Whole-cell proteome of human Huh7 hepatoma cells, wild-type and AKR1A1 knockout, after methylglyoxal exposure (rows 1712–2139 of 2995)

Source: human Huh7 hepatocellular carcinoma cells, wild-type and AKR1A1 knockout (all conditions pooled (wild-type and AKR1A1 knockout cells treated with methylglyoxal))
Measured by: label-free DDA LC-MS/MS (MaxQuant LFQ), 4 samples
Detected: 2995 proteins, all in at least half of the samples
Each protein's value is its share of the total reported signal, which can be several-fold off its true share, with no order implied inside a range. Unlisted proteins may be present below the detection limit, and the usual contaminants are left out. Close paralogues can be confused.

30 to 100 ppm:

| gene name | description |
| --- | --- |
| ABCF2 | ATP-binding cassette sub-family F member 2 |
| ABCF3 | ATP-binding cassette sub-family F member 3 |
| ABHD10 | Palmitoyl-protein thioesterase ABHD10, mitochondrial |
| ABI1 | Abl interactor 1 |
| ACBD5 | Acyl-CoA-binding domain-containing protein 5 |
| ACO1 | Cytoplasmic aconitate hydratase |
| ACOT1/ACOT2 | Acyl-coenzyme A thioesterase 1 |
| ACOT9 | Acyl-coenzyme A thioesterase 9, mitochondrial |
| ACOX1 | Peroxisomal acyl-coenzyme A oxidase 1 |
| ACY1 | Aminoacylase-1 |
| ADK | Adenosine kinase |
| ADPGK | ADP-dependent glucokinase |
| AGA | N(4)-(beta-N-acetylglucosaminyl)-L-asparaginase |
| AKAP1 | A-kinase anchor protein 1, mitochondrial |
| AKR7A2 | Aflatoxin B1 aldehyde reductase member 2 |
| ALCAM | CD166 antigen |
| ALDH4A1 | Delta-1-pyrroline-5-carboxylate dehydrogenase, mitochondrial |
| ALDH6A1 | Methylmalonate-semialdehyde/malonate-semialdehyde dehydrogenase [acylating], mitochondrial |
| ALDH9A1 | 4-trimethylaminobutyraldehyde dehydrogenase |
| AP1B1 | AP-1 complex subunit beta-1 |
| AP1G1 | AP-1 complex subunit gamma-1 |
| AP1M1 | AP-1 complex subunit mu-1 |
| AP1S1 | AP-1 complex subunit sigma-1A |
| AP3M1/AP3M2 | AP-3 complex subunit mu-1 |
| APOL2 | Apolipoprotein L2 |
| APPL1 | DCC-interacting protein 13-alpha |
| ARFGAP2 | ADP-ribosylation factor GTPase-activating protein 2 |
| ARFIP1 | Arfaptin-1 |
| ARHGAP29 | Rho GTPase-activating protein 29 |
| ARHGAP5 | Rho GTPase-activating protein 5 |
| ARL6IP4 | ADP-ribosylation factor-like protein 6-interacting protein 4 |
| ARL6IP5 | PRA1 family protein 3 |
| ARMC1 | Armadillo repeat-containing protein 1 |
| ARMC9 | LisH domain-containing protein ARMC9 |
| ASNS | Asparagine synthetase [glutamine-hydrolyzing] |
| ATAD1 | Outer mitochondrial transmembrane helix translocase |
| ATG3 | Ubiquitin-like-conjugating enzyme ATG3 |
| ATP6V0D1 | V-type proton ATPase subunit d 1 |
| ATP6V1C1 | V-type proton ATPase subunit C 1 |
| ATP6V1F | V-type proton ATPase subunit F |
| B4GAT1 | Beta-1,4-glucuronyltransferase 1 |
| BAG3 | BAG family molecular chaperone regulator 3 |
| BAIAP2L1 | BAR/IMD domain-containing adapter protein 2-like 1 |
| BCL2L13 | Bcl-2-like protein 13 |
| BMS1 | Ribosome biogenesis protein BMS1 homolog |
| BROX | BRO1 domain-containing protein BROX |
| C11orf98 | Uncharacterized protein C11orf98 |
| C12orf57 | Protein C10 |
| CARM1 | Histone-arginine methyltransferase CARM1 |
| CC2D1A | Coiled-coil and C2 domain-containing protein 1A |
| CCDC12 | Coiled-coil domain-containing protein 12 |
| CCDC30 | Coiled-coil domain-containing protein 30 |
| CCDC50 | Coiled-coil domain-containing protein 50 |
| CD2BP2 | CD2 antigen cytoplasmic tail-binding protein 2 |
| CD47 | Leukocyte surface antigen CD47 |
| CDC73 | Parafibromin |
| CDH6 | Cadherin-6 |
| CDK11A/CDK11B | Cyclin-dependent kinase 11A |
| CHERP | Calcium homeostasis endoplasmic reticulum protein |
| CHMP1A | Charged multivesicular body protein 1a |
| CHMP6 | Charged multivesicular body protein 6 |
| CLTB | Clathrin light chain B |
| CLUH | Clustered mitochondria protein homolog |
| CNP | 2',3'-cyclic-nucleotide 3'-phosphodiesterase |
| COMMD3 | COMM domain-containing protein 3 |
| COPS7A | COP9 signalosome complex subunit 7a |
| CPD | Carboxypeptidase D |
| CPNE3 | Copine-3 |
| CPSF3 | Cleavage and polyadenylation specificity factor subunit 3 |
| CRK | Adapter molecule crk |
| CSNK2A2 | Casein kinase II subunit alpha' |
| CTBP1 | C-terminal-binding protein 1 |
| CYFIP1/CYFIP2 | Cytoplasmic FMR1-interacting protein 1 |
| DAB2 | Disabled homolog 2 |
| DAP3 | Small ribosomal subunit protein mS29 |
| DARS2 | Aspartate--tRNA ligase, mitochondrial |
| DCTD | Deoxycytidylate deaminase |
| DCTN4 | Dynactin subunit 4 |
| DCTPP1 | dCTP pyrophosphatase 1 |
| DCUN1D1 | DCN1-like protein 1 |
| DDAH2 | Putative hydrolase DDAH2 |
| DDX10 | Probable ATP-dependent RNA helicase DDX10 |
| DDX23 | Probable ATP-dependent RNA helicase DDX23 |
| DDX24 | ATP-dependent RNA helicase DDX24 |
| DDX27 | Probable ATP-dependent RNA helicase DDX27 |
| DDX47 | Probable ATP-dependent RNA helicase DDX47 |
| DDX52 | Probable ATP-dependent RNA helicase DDX52 |
| DDX56 | Probable ATP-dependent RNA helicase DDX56 |
| DERA | Deoxyribose-phosphate aldolase |
| DFFA | DNA fragmentation factor subunit alpha |
| DHCR24 | Delta(24)-sterol reductase |
| DHX30 | ATP-dependent RNA helicase DHX30 |
| DIAPH1 | Protein diaphanous homolog 1 |
| DNAJC10 | DnaJ homolog subfamily C member 10 |
| DNAJC7 | DnaJ homolog subfamily C member 7 |
| DNASE2 | Deoxyribonuclease-2-alpha |
| DNMT1 | DNA (cytosine-5)-methyltransferase 1 |
| DNPEP | Aspartyl aminopeptidase |
| DUSP3 | Dual specificity protein phosphatase 3 |
| DYNLL1 | Dynein light chain 1, cytoplasmic |
| ECI2 | Enoyl-CoA delta isomerase 2 |
| EFHD2 | EF-hand domain-containing protein D2 |
| EIF2AK2 | Interferon-induced, double-stranded RNA-activated protein kinase |
| EIF2B1 | Translation initiation factor eIF2B subunit alpha |
| EIF4A2 | Eukaryotic initiation factor 4A-II |
| EIF4EBP1 | Eukaryotic translation initiation factor 4E-binding protein 1 |
| ELAC2 | Zinc phosphodiesterase ELAC protein 2 |
| EMC2 | ER membrane protein complex subunit 2 |
| ENOPH1 | Enolase-phosphatase E1 |
| EPN1 | Epsin-1 |
| EPS8 | Epidermal growth factor receptor kinase substrate 8 |
| EPS8L2 | Epidermal growth factor receptor kinase substrate 8-like protein 2 |
| ERAL1 | GTPase Era, mitochondrial |
| ERC1 | ELKS/Rab6-interacting/CAST family member 1 |
| ERLIN1 | Erlin-1 |
| ESYT2 | Extended synaptotagmin-2 |
| ETHE1 | Persulfide dioxygenase ETHE1, mitochondrial |
| EXOSC10 | Exosome complex component 10 |
| EXOSC4 | Exosome complex component RRP41 |
| FABP1 | Fatty acid-binding protein, liver |
| FAH | Fumarylacetoacetase |
| FAHD1 | Oxaloacetate tautomerase FAHD1, mitochondrial |
| FAM162A | Protein FAM162A |
| FAM50A/FAM50B | Protein FAM50A |
| FBRSL1 | Fibrosin-1-like protein |
| FDX1 | Adrenodoxin, mitochondrial |
| GADD45GIP1 | Large ribosomal subunit protein mL64 |
| GALK1 | Galactokinase |
| GAR1 | H/ACA ribonucleoprotein complex subunit 1 |
| GATAD2A | Transcriptional repressor p66-alpha |
| GBA1 | Lysosomal acid glucosylceramidase |
| GDI1 | Rab GDP dissociation inhibitor alpha |
| GIPC1 | PDZ domain-containing protein GIPC1 |
| GLB1 | Beta-galactosidase |
| GLDC | Glycine dehydrogenase (decarboxylating), mitochondrial |
| GNA11 | Guanine nucleotide-binding protein subunit alpha-11 |
| GNA13 | Guanine nucleotide-binding protein subunit alpha-13 |
| GNPDA1 | Glucosamine-6-phosphate deaminase 1 |
| GOLM1 | Golgi membrane protein 1 |
| GOLPH3L | Golgi phosphoprotein 3-like |
| GPS1 | COP9 signalosome complex subunit 1 |
| GRWD1 | Glutamate-rich WD repeat-containing protein 1 |
| GSK3B | Glycogen synthase kinase-3 beta |
| GULP1 | PTB domain-containing engulfment adapter protein 1 |
| HEATR1 | HEAT repeat-containing protein 1 |
| HEXIM1 | Protein HEXIM1 |
| HIBADH | 3-hydroxyisobutyrate dehydrogenase, mitochondrial |
| HLA-A | HLA class I histocompatibility antigen, A alpha chain |
| HNF1B | Hepatocyte nuclear factor 1-beta |
| HOOK1 | Protein Hook homolog 1 |
| HSD17B2 | 17-beta-hydroxysteroid dehydrogenase type 2 |
| HSPA4L | Heat shock 70 kDa protein 4L |
| IDE | Insulin-degrading enzyme |
| IFI16 | Gamma-interferon-inducible protein 16 |
| IGF2R | Cation-independent mannose-6-phosphate receptor |
| IK | Protein Red |
| ILK | Scaffold protein ILK |
| IMPA1 | Inositol monophosphatase 1 |
| INTS3 | Integrator complex subunit 3 |
| IRGQ | Immunity-related GTPase family Q protein |
| IST1 | IST1 homolog |
| KGD4 | Alpha-ketoglutarate dehydrogenase component 4 |
| KIF21A | Kinesin-like protein KIF21A |
| KIF4A | Chromosome-associated kinesin KIF4A |
| LAMTOR1 | Ragulator complex protein LAMTOR1 |
| LAMTOR2 | Ragulator complex protein LAMTOR2 |
| LARP4 | La-related protein 4 |
| LARP4B | La-related protein 4B |
| LGALS3BP | Galectin-3-binding protein |
| LLGL2 | LLGL scribble cell polarity complex component 2 |
| LPP | Lipoma-preferred partner |
| LRBA | Lipopolysaccharide-responsive and beige-like anchor protein |
| LSM1 | U6 snRNA-associated Sm-like protein LSm1 |
| LUC7L | Putative RNA-binding protein Luc7-like 1 |
| LYAR | Cell growth-regulating nucleolar protein |
| LYPLA1 | Acyl-protein thioesterase 1 |
| LZIC | Protein LZIC |
| MACF1 | Microtubule-actin cross-linking factor 1, isoforms 1/2/3/4/5 |
| MAGED2 | Melanoma-associated antigen D2 |
| MAPK14 | Mitogen-activated protein kinase 14 |
| MDC1 | Mediator of DNA damage checkpoint protein 1 |
| MFAP1 | Microfibrillar-associated protein 1 |
| MGST2 | Microsomal glutathione S-transferase 2 |
| MIA3 | Transport and Golgi organization protein 1 homolog |
| MICOS13 | MICOS complex subunit MIC13 |
| MLF2 | Myeloid leukemia factor 2 |
| MLLT11 | Protein AF1q |
| MOGS | Mannosyl-oligosaccharide glucosidase |
| MPHOSPH10 | U3 small nucleolar ribonucleoprotein protein MPP10 |
| MRC2 | C-type mannose receptor 2 |
| MRPL14 | Large ribosomal subunit protein uL14m |
| MRPL15 | Large ribosomal subunit protein uL15m |
| MRPL17 | Large ribosomal subunit protein bL17m |
| MRPL28 | Large ribosomal subunit protein bL28m |
| MRPL4 | Large ribosomal subunit protein uL4m |
| MRPL41 | Large ribosomal subunit protein mL41 |
| MRPL43 | Large ribosomal subunit protein mL43 |
| MRPL44 | Large ribosomal subunit protein mL44 |
| MRPL45 | Large ribosomal subunit protein mL45 |
| MRPL48 | Large ribosomal subunit protein mL48 |
| MRPL54 | Large ribosomal subunit protein mL54 |
| MRPL55 | Large ribosomal subunit protein mL55 |
| MRPL9 | Large ribosomal subunit protein bL9m |
| MRPS16 | Small ribosomal subunit protein bS16m |
| MRPS17 | Small ribosomal subunit protein uS17m |
| MRPS18B | Small ribosomal subunit protein mS40 |
| MRPS22 | Small ribosomal subunit protein mS22 |
| MRPS23 | Small ribosomal subunit protein mS23 |
| MRPS33 | Small ribosomal subunit protein mS33 |
| MRPS6 | Small ribosomal subunit protein bS6m |
| MRPS7 | Small ribosomal subunit protein uS7m |
| MRPS9 | Small ribosomal subunit protein uS9m |
| MSH2 | DNA mismatch repair protein Msh2 |
| MSI2 | RNA-binding protein Musashi homolog 2 |
| MTHFD1L | Monofunctional C1-tetrahydrofolate synthase, mitochondrial |
| MTHFD2 | Bifunctional methylenetetrahydrofolate dehydrogenase/cyclohydrolase, mitochondrial |
| MTREX | Exosome RNA helicase MTR4 |
| MVD | Diphosphomevalonate decarboxylase |
| MYEF2 | Myelin expression factor 2 |
| NAA15 | N-alpha-acetyltransferase 15, NatA auxiliary subunit |
| NADK2 | NAD kinase 2, mitochondrial |
| NAE1 | NEDD8-activating enzyme E1 regulatory subunit |
| NAGK | N-acetyl-D-glucosamine kinase |
| NCAPD2 | Condensin complex subunit 1 |
| NCBP1 | Nuclear cap-binding protein subunit 1 |
| NCBP2 | Nuclear cap-binding protein subunit 2 |
| NCLN | BOS complex subunit NCLN |
| NCOA5 | Nuclear receptor coactivator 5 |
| NDRG3 | Protein NDRG3 |
| NDUFA12 | NADH dehydrogenase [ubiquinone] 1 alpha subcomplex subunit 12 |
| NDUFA13 | NADH dehydrogenase [ubiquinone] 1 alpha subcomplex subunit 13 |
| NDUFA6 | NADH dehydrogenase [ubiquinone] 1 alpha subcomplex subunit 6 |
| NDUFAF2 | NADH dehydrogenase [ubiquinone] 1 alpha subcomplex assembly factor 2 |
| NDUFB1 | NADH dehydrogenase [ubiquinone] 1 beta subcomplex subunit 1 |
| NDUFB6 | NADH dehydrogenase [ubiquinone] 1 beta subcomplex subunit 6 |
| NDUFB9 | NADH dehydrogenase [ubiquinone] 1 beta subcomplex subunit 9 |
| NDUFS2 | NADH dehydrogenase [ubiquinone] iron-sulfur protein 2, mitochondrial |
| NDUFS3 | NADH dehydrogenase [ubiquinone] iron-sulfur protein 3, mitochondrial |
| NDUFS4 | NADH dehydrogenase [ubiquinone] iron-sulfur protein 4, mitochondrial |
| NDUFV1 | NADH dehydrogenase [ubiquinone] flavoprotein 1, mitochondrial |
| NELFE | Negative elongation factor E |
| NEU1 | Sialidase-1 |
| NLN | Neurolysin, mitochondrial |
| NOB1 | RNA-binding protein NOB1 |
| NOC2L | Nucleolar complex protein 2 homolog |
| NOC3L | Nucleolar complex protein 3 homolog |
| NOL7 | U3 small nucleolar RNA-associated protein NOL7 |
| NOP14 | Nucleolar protein 14 |
| NOP53 | Ribosome biogenesis protein NOP53 |
| NQO2 | Ribosyldihydronicotinamide dehydrogenase [quinone] |
| NSDHL | Sterol-4-alpha-carboxylate 3-dehydrogenase, decarboxylating |
| NT5E | 5'-nucleotidase |
| NUBPL | Iron-sulfur cluster transfer protein NUBPL |
| NUDT4B/NUDT4 | Diphosphoinositol polyphosphate phosphohydrolase NUDT4B |
| NUP107 | Nuclear pore complex protein Nup107 |
| NUP210 | Nuclear pore membrane glycoprotein 210 |
| NUP214 | Nuclear pore complex protein Nup214 |
| NUP62 | Nuclear pore glycoprotein p62 |
| NUP98 | Nuclear pore complex protein Nup98-Nup96 |
| OGDH | 2-oxoglutarate dehydrogenase complex component E1 |
| OPA1 | Dynamin-like GTPase OPA1, mitochondrial |
| OXSR1 | Serine/threonine-protein kinase OSR1 |
| P3H1 | Prolyl 3-hydroxylase 1 |
| P3H2 | Prolyl 3-hydroxylase 2 |
| PALM2AKAP2 | PALM2-AKAP2 fusion protein |
| PALS2 | Protein PALS2 |
| PAPSS2 | Bifunctional 3'-phosphoadenosine 5'-phosphosulfate synthase 2 |
| PARD6B | Partitioning defective 6 homolog beta |
| PARVA | Alpha-parvin |
| PATL1 | Protein PAT1 homolog 1 |
| PBDC1 | Protein PBDC1 |
| PBRM1 | Protein polybromo-1 |
| PBXIP1 | Pre-B-cell leukemia transcription factor-interacting protein 1 |
| PCDH15 | Protocadherin-15 |
| PCK2 | Phosphoenolpyruvate carboxykinase [GTP], mitochondrial |
| PCNP | PEST proteolytic signal-containing nuclear protein |
| PCYOX1 | Prenylcysteine oxidase 1 |
| PDS5A | Sister chromatid cohesion protein PDS5 homolog A |
| PDZD11 | PDZ domain-containing protein 11 |
| PDZK1/PDZK1P1 | Na(+)/H(+) exchange regulatory cofactor NHE-RF3 |
| PEF1 | Peflin |
| PEPD | Xaa-Pro dipeptidase |
| PFAS | Phosphoribosylformylglycinamidine synthase |
| PFKL | ATP-dependent 6-phosphofructokinase, liver type |
| PGM2 | Phosphopentomutase |
| PGP | Glycerol-3-phosphate phosphatase |
| PKP2 | Plakophilin-2 |
| PLOD3 | Multifunctional procollagen lysine hydroxylase and glycosyltransferase LH3 |
| PLS1 | Plastin-1 |
| PML | Protein PML |
| PNPT1 | Polyribonucleotide nucleotidyltransferase 1, mitochondrial |
| POGLUT3 | Protein O-glucosyltransferase 3 |
| POLDIP2 | Polymerase delta-interacting protein 2 |
| POLR1E | DNA-directed RNA polymerase I subunit RPA49 |
| POLR1G | DNA-directed RNA polymerase I subunit RPA34 |
| POLR2A | DNA-directed RNA polymerase II subunit RPB1 |
| POLR2B | DNA-directed RNA polymerase II subunit RPB2 |
| POLR2C | DNA-directed RNA polymerase II subunit RPB3 |
| POLR2E | DNA-directed RNA polymerases I, II, and III subunit RPABC1 |
| POP1 | Ribonucleases P/MRP protein subunit POP1 |
| PPAT | Amidophosphoribosyltransferase |
| PPIG | Peptidyl-prolyl cis-trans isomerase G |
| PPM1B | Protein phosphatase 1B |
| PPP1R11 | E3 ubiquitin-protein ligase PPP1R11 |
| PPP1R18 | Phostensin |
| PPP3R1 | Calcineurin subunit B type 1 |
| PPP4R2 | Serine/threonine-protein phosphatase 4 regulatory subunit 2 |
| PPP6R3 | Serine/threonine-protein phosphatase 6 regulatory subunit 3 |
| PRKACA | cAMP-dependent protein kinase catalytic subunit alpha |
| PRKCI | Protein kinase C iota type |
| PRMT1 | Protein arginine N-methyltransferase 1 |
| PRPF4 | U4/U6 small nuclear ribonucleoprotein Prp4 |
| PRPSAP1 | Phosphoribosyl pyrophosphate synthase-associated protein 1 |
| PRRC2A | Protein PRRC2A |
| PSMB10 | Proteasome subunit beta type-10 |
| PSMB8 | Proteasome subunit beta type-8 |
| PSMD10 | 26S proteasome non-ATPase regulatory subunit 10 |
| PSMD8 | 26S proteasome non-ATPase regulatory subunit 8 |
| PSMD9 | 26S proteasome non-ATPase regulatory subunit 9 |
| PSMG1 | Proteasome assembly chaperone 1 |
| PTPN1 | Tyrosine-protein phosphatase non-receptor type 1 |
| PTPRF | Receptor-type tyrosine-protein phosphatase F |
| RAB5B | Ras-related protein Rab-5B |
| RAVER1 | Ribonucleoprotein PTB-binding 1 |
| RBM10 | RNA-binding protein 10 |
| RBM17 | Splicing factor 45 |
| RBM22 | Pre-mRNA-splicing factor RBM22 |
| RBM34 | RNA-binding protein 34 |
| RBMS1/RBMS3 | RNA-binding motif, single-stranded-interacting protein 1 |
| RELA | Transcription factor p65 |
| RFC5 | Replication factor C subunit 5 |
| RIC8A | Chaperone Ric-8A |
| RMDN1 | Regulator of microtubule dynamics protein 1 |
| RNF2/RING1 | E3 ubiquitin-protein ligase RING2 |
| RO60 | RNA-binding protein RO60 |
| RPAP3 | RNA polymerase II-associated protein 3 |
| RPE | Ribulose-phosphate 3-epimerase |
| RPL7L1 | Ribosomal protein uL30-like |
| RPRD1A | Regulation of nuclear pre-mRNA domain-containing protein 1A |
| RRM2 | Ribonucleoside-diphosphate reductase subunit M2 |
| RRP1B | Ribosomal RNA processing protein 1 homolog B |
| SAP30BP | SAP30-binding protein |
| SBF1 | SET binding factor 1 |
| SCARB1 | Scavenger receptor class B member 1 |
| SCRIB | Protein scribble homolog |
| SCRN1 | Secernin-1 |
| SEC11A | Signal peptidase complex catalytic subunit SEC11A |
| SEC61B | Protein transport protein Sec61 subunit beta |
| SEH1L | Nucleoporin SEH1 |
| SEL1L | Protein sel-1 homolog 1 |
| SEPTIN10 | Septin-10 |
| SEPTIN8 | Septin-8 |
| SETD7 | Histone-lysine N-methyltransferase SETD7 |
| SH3PXD2B | SH3 and PX domain-containing protein 2B |
| SHC1 | SHC-transforming protein 1 |
| SLC1A5 | Neutral amino acid transporter B(0) |
| SMARCC2 | SWI/SNF complex subunit SMARCC2 |
| SMARCD1 | SWI/SNF-related matrix-associated actin-dependent regulator of chromatin subfamily D member 1 |
| SMARCE1 | SWI/SNF-related matrix-associated actin-dependent regulator of chromatin subfamily E member 1 |
| SMCHD1 | Structural maintenance of chromosomes flexible hinge domain-containing protein 1 |
| SNAP23 | Synaptosomal-associated protein 23 |
| SNX6 | Sorting nexin-6 |
| SORBS3 | Vinexin |
| SP1 | Transcription factor Sp1 |
| SPART | Spartin |
| SPDL1 | Protein Spindly |
| SPTBN2 | Spectrin beta chain, non-erythrocytic 2 |
| SPTLC1 | Serine palmitoyltransferase 1 |
| STARD9 | StAR-related lipid transfer protein 9 |
| STK26 | Serine/threonine-protein kinase 26 |
| STRN3 | Striatin-3 |
| SUCLA2 | Succinate--CoA ligase [ADP-forming] subunit beta, mitochondrial |
| SUPT6H | Transcription elongation factor SPT6 |
| SURF6 | Surfeit locus protein 6 |
| SVIL | Supervillin |
| SYNJ2BP | Synaptojanin-2-binding protein |
| TACC3 | Transforming acidic coiled-coil-containing protein 3 |
| TAPBP | Tapasin |
| TBCE | Tubulin-specific chaperone E |
| TBL3 | Transducin beta-like protein 3 |
| TERF2IP | Telomeric repeat-binding factor 2-interacting protein 1 |
| TES | Testin |
| THOC5 | THO complex subunit 5 |
| TIA1 | Cytotoxic granule associated RNA binding protein TIA1 |
| TIGAR | Fructose-2,6-bisphosphatase TIGAR |
| TIMM10 | Mitochondrial import inner membrane translocase subunit Tim10 |
| TIMM8B | Mitochondrial import inner membrane translocase subunit Tim8 B |
| TIPRL | TIP41-like protein |
| TJP1 | Tight junction protein 1 |
| TMA16 | Translation machinery-associated protein 16 |
| TOLLIP | Toll-interacting protein |
| TOM1 | Target of Myb1 membrane trafficking protein |
| TP53BP1 | TP53-binding protein 1 |
| TPX2 | Targeting protein for Xklp2 |
| TRIP6 | Thyroid receptor-interacting protein 6 |
| TRMT10C | tRNA methyltransferase 10 homolog C |
| TSPYL1 | Testis-specific Y-encoded-like protein 1 |
| TSR1 | Pre-rRNA-processing protein TSR1 homolog |
| TTLL12 | Tubulin--tyrosine ligase-like protein 12 |
| TUBG1/TUBG2 | Tubulin gamma-1 chain |
| TYMS | Thymidylate synthase |
| UBE2L6 | Ubiquitin/ISG15-conjugating enzyme E2 L6 |
| UBE2S | Ubiquitin-conjugating enzyme E2 S |
| UBE2Z | Ubiquitin-conjugating enzyme E2 Z |
| UBFD1 | Ubiquitin domain-containing protein UBFD1 |
| UBR4 | E3 ubiquitin-protein ligase UBR4 |
| UFC1 | Ubiquitin-fold modifier-conjugating enzyme 1 |
| UMPS | Uridine 5'-monophosphate synthase |
| UQCC3 | Ubiquinol-cytochrome-c reductase complex assembly factor 3 |
| UTP4 | U3 small nucleolar RNA-associated protein 4 homolog |
| UXS1 | UDP-glucuronic acid decarboxylase 1 |
| VAMP8 | Vesicle-associated membrane protein 8 |
| VCAN | Versican core protein |
| VMP1 | Vacuole membrane protein 1 |
| VPS26A | Vacuolar protein sorting-associated protein 26A |
| VPS28 | Vacuolar protein sorting-associated protein 28 homolog |
| WASF2 | Actin-binding protein WASF2 |
| WASL | Actin nucleation-promoting factor WASL |
| WDR18 | WD repeat-containing protein 18 |
| WDR5 | WD repeat-containing protein 5 |
| WNK2 | Serine/threonine-protein kinase WNK2 |
| XPO5 | Exportin-5 |
| YAP1 | Transcriptional coactivator YAP1 |
| YARS2 | Tyrosine--tRNA ligase, mitochondrial |
| YTHDF3 | YTH domain-containing family protein 3 |
| ZNF638 | Zinc finger protein 638 |
| ZNRD2 | Protein ZNRD2 |
| ZW10 | Centromere/kinetochore protein zw10 homolog |